== ADP-ribosylation factor-like protein 8B-A (arl8ba), Danio rerio ==

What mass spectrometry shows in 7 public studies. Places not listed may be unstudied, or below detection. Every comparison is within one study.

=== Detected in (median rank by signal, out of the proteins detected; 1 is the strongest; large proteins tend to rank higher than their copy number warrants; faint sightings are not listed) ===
* retina — #640 of 1300 (1 study)
* brain — #540 of 800 (1 study)
* PAC2 cells — #2000 of 6400 (1 study)
* embryo — #2600 of 7700 (1 study)
* sperm — #2200 of 4700 (1 study)
* larval trunk — #3200 of 5700 (1 study)
* atrium — #3500 of 5300 (1 study)
* ventricle — #3400 of 5000 (1 study)

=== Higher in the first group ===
* zebrafish PAC2 embryonic cell line cultured cells; day 28 (late stationary phase) vs day 4 (early exponential phase): 1.5x (n=3)